## 2-oxoglutarate dehydrogenase complex component E1 (OGDH), Sus scrofa

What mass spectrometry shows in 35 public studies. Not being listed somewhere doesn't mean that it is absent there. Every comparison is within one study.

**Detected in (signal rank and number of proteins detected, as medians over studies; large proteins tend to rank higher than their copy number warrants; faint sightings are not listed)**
* right ventricle; no. 22 of 5000 (1 study)
* left ventricle; no. 22 of 5000 (1 study)
* left atrium; no. 26 of 5200 (1 study)
* right atrium; no. 33 of 5200 (1 study)
* anterior pituitary cells; no. 70 of 6400 (1 study)
* heart left ventricle; no. 110 of 2400 (2 studies, 73 to 140)
* vocal fold; no. 120 of 1600 (1 study)
* endometrium; no. 240 of 5100 (1 study)
* longissimus dorsi muscle; no. 260 of 5100 (1 study)
* kidney; no. 210 of 3300 (1 study)
* oocytes; no. 180 of 1700 (1 study)
* granulosa cells; no. 280 of 3700 (2 studies, 240 to 320)
* skeletal muscle; no. 220 of 1900 (2 studies, 140 to 300)
* IPEC-J2 cells; no. 230 of 2000 (1 study)
* distal colon; no. 290 of 3200 (1 study)
* IPEC-J2 cells (Sus scrofa with Salmonella enterica); no. 240 of 2100 (1 study)
* sperm; no. 210 of 1500 (2 studies, 68 to 350)
* duodenum; no. 330 of 3500 (1 study)
* ileum; no. 360 of 3300 (1 study)
* pituitary gland; no. 510 of 6400 (1 study)
* stomach pylorus; no. 350 of 3000 (1 study)
* peripheral blood mononuclear cells; no. 340 of 2800 (1 study)
* proximal colon; no. 400 of 3500 (1 study)
* sperm; no. 290 of 1700 (1 study)
* cecum; no. 420 of 3500 (1 study)
* lung upper lobe; no. 400 of 2900 (1 study)
* airway leukocytes; no. 370 of 2400 (1 study)
* pancreatic ductal organoids; no. 710 of 8300 (1 study)
* lung lower lobe; no. 440 of 3200 (1 study)
* lung; no. 530 of 4200 (2 studies, 420 to 640)
* jejunum; no. 530 of 3500 (1 study)
* glomerulus; no. 350 of 1400 (1 study)
* jejunum; no. 350 of 1300 (1 study)
* stomach fundus; no. 480 of 2400 (1 study)
* jejunum (Sus scrofa domesticus with Porcine epidemic diarrhea virus); no. 440 of 1300 (1 study)
* artery; no. 600 of 2100 (1 study)
* lung; no. 930 of 4600 (1 study)
* liver; no. 870 of 3700 (2 studies, 690 to 1100)
* pancreas; no. 1200 of 6500 (2 studies, 880 to 1500)
* breast; no. 720 of 2200 (1 study)
* small intestine submucosa; no. 560 of 1300 (1 study)
* skeletal muscle; no. 500 of 780 (1 study)
* fermented sausage (Sus scrofa with Lactococcus lactis); no. 840 of 1900 (1 study)

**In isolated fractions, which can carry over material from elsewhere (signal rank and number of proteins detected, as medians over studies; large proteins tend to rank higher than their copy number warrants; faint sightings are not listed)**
* liver, microsomes; no. 53 of 1600 (1 study)
* artery, decellularized extracellular matrix; no. 600 of 2400 (1 study)

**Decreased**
* backfat of Ningxiang barrow pigs | 360 days vs 60 days of age | 1.4× (n=3)
* skeletal muscle (tibialis cranialis) of 3.5-month-old pigs | Duchenne muscular dystrophy model (DMD exon 52 deletion) vs wild type | 2× (n=3)